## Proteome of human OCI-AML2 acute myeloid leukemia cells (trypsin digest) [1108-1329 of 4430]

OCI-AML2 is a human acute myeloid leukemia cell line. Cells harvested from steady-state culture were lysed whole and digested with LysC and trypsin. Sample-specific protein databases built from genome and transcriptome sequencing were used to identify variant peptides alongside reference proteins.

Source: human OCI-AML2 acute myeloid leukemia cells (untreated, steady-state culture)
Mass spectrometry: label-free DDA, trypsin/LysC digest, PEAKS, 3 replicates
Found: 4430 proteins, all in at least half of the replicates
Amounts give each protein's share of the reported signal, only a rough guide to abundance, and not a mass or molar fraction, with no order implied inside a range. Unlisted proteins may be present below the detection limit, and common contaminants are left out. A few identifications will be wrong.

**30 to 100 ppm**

ACSL3
ADI1
ADNP
AGFG1
AK3
AKAP1
AKR7A2
ALDH4A1
ALOX5AP
ANXA4
AP2A1
AP2B1
ARFGAP2
ASCC3
ATP2A3
ATP5F1E
ATP5MK
BAG2
BAG6
BDH1
BLVRA
BRIX1
BROX
CAPN2
CAPNS1
CAPZA2
CARS2
CBX5
CCDC86
CD70
CD74
CHERP
CHID1
CLEC11A
CLPP
COPS3
COX17
COX7A2
CPNE3
CPSF1
CPSF2
CPT2
CRKL
CSTF3
CTR9
CUL3
DDX41
DDX50
DERPC
DHCR7
DHODH
DHPS
DHX37
DIP2B
DIS3
DLD
DLST
DNAJB11
DNAJC2
DNAJC9
DNTTIP2
EDC4
EIF2B1
EIF2B2
EIF2B3
EIF4B
ELMO1
ELP1
ERO1A
EXOSC4
EXOSC6
FAH
FAM3C
FDXR
FRG1
GALNT2
GAPDH
GBE1
GGCT
GNB1
GPS1
GTF2F1
GTF2F2
HDAC1
HINT2
HLA-A
HSD17B12
HSD17B4
HSPA14
HSPA1A
IMPDH1
IRF8
ITGA5
JPT2
KIAA0930
LIG1
LPXN
LRRC47
MAD2L1
MAK16
MAPKAPK2
MCMBP
MEPCE
MFAP1
MKI67
MMAB
MRC2
MRPL2
MRPS25
MRPS27
MSH2
MYL6
NAXE
NCF4
NCLN
NDRG1
NDUFA4
NDUFAF2
NDUFV2
NEK9
NELFB
NENF
NHP2
NKRF
NOC2L
NOC3L
NPC2
NSA2
NT5DC1
NTPCR
NUDCD1
NUP50
NUP54
NUP88
OGDH
OGFR
OSBPL1A
OSTC
OXCT1
PARN
PDCD10
PDXK
PECAM1
PELO
PGM2
PLAA
PLXNB2
PMM2
POLD2
POLR1E
POLR2C
PPAT
PPIF
PPP5C
PREB
PRPF4
PSMD5
PTPA
PWP2
PYCR2
QKI
RAB27A
RAB3GAP2
RABGGTA
RAP1B
RAP1GDS1
RB1
RBM22
RECQL
RFC3
RNASE2
RNASEH2C
RNGTT
RSU1
RTF1
SERPINH1
SF3B6
SHMT2
SLC16A1
SLC25A6
SLC4A1AP
SLTM
SMNDC1
SMS
SNAP23
SNRPE
SNX1
SNX3
SNX6
SPCS3
STK10
SUCLA2
SUMO1
THOP1
TIMM13
TIMM9
TMEM214
TMEM43
TOR1AIP2
TP53RK
TUBA4A
TXLNA
TXNDC12
TXNRD2
UBAP2
UBE2O
UBTF
UBXN7
UFL1
UTP20
VCPIP1
VRK1
WAS
WDR36
WDR43
WDR5
WIPF1
XRCC1
YLPM1
YTHDF2
ZC3H18
ZNF207